== Mus musculus C-C motif chemokine 27 (Ccl27) ==

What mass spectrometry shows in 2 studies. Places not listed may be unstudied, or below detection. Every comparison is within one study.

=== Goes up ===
IMT vs vehicle, both on a high-fat diet, in liver tissue of adult male C57BL/6N mice on a high-fat diet: 1.6-fold (n=3)
cligosiban vs vehicle gel, both with imiquimod, in back skin of adult mice: 1.9-fold (n=6)

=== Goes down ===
imiquimod with vehicle gel vs vehicle gel only, in back skin of adult mice: 4.5-fold (n=6)